Asator, Tau-tubulin kinase homolog Asator, Drosophila melanogaster

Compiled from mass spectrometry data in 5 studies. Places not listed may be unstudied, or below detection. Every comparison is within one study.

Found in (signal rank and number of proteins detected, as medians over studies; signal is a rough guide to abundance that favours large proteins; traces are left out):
- head | rank 2600 of 5300 (3 studies, 1200 to 2600)
- larva | rank 2900 of 5000 (1 study)
- prepupa | rank 3700 of 6900 (1 study)

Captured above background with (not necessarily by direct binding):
- anti-BRP immunoprecipitation vs IgG control — immunoprecipitates from synaptosome preparations of adult Drosophila melanogaster heads — 7.4-fold (n=4)